## Homo sapiens PRR4 Proline-rich protein 4

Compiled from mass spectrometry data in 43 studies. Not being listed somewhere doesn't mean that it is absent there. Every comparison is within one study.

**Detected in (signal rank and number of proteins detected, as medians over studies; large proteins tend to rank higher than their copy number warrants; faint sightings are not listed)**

ocular surface — rank 6 of 1600 (1 study)
tear fluid — rank 8 of 1800 (9 studies, middle half 2 to 23)
tear fluid and conjunctival cells — rank 8 of 1100 (1 study)
salivary gland stone — rank 10 of 260 (1 study)
sweat — rank 46 of 920 (2 studies, 42 to 49)
nasal secretions — rank 120 of 1400 (1 study)
bronchoalveolar lavage fluid (Homo sapiens with Severe acute respiratory syndrome coronavirus 2) — rank 100 of 720 (1 study)
sputum — rank 140 of 960 (5 studies, 33 to 430)
saliva — rank 140 of 820 (5 studies, 48 to 220)
bronchoalveolar lavage fluid — rank 210 of 1400 (4 studies, 46 to 390)
buccal epithelial cells — rank 180 of 440 (1 study)
urine — rank 680 of 2400 (2 studies, 560 to 810)
aqueous humor — rank 510 of 1400 (2 studies, 510 to 520)
transplanted colon organoids — rank 1800 of 4700 (1 study)
pancreas — rank 3100 of 6400 (1 study)
colon organoids — rank 4100 of 7400 (1 study)
head and neck squamous cell carcinoma tumor — rank 5000 of 9200 (1 study)

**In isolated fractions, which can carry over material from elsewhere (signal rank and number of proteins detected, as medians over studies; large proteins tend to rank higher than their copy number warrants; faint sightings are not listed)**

bronchoalveolar lavage fluid, depleted of abundant proteins — rank 77 of 1700 (1 study)
MCF7 cells, extracellular vesicles — rank 420 of 2600 (1 study)
colorectal cancer organoids, culture medium — rank 780 of 3700 (1 study)

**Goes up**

sputum of adults and adolescents; primary ciliary dyskinesia vs cystic fibrosis before therapy: 2.8× (n=29)

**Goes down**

saliva from human donors; pre-malignant oral lesions vs healthy: 7.5× (n=11)

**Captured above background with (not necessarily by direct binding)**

antibody pull-downs from live cultured human cells; 2E7 antibody pull-down vs control IgG pull-down, both with in situ crosslinking: quantified only in 2E7 crosslinked (n=2)

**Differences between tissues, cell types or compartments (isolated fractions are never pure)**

Homo sapiens A549 cells; late vs early endosomes, infected without amphotericin B: 2.5× higher (n=3)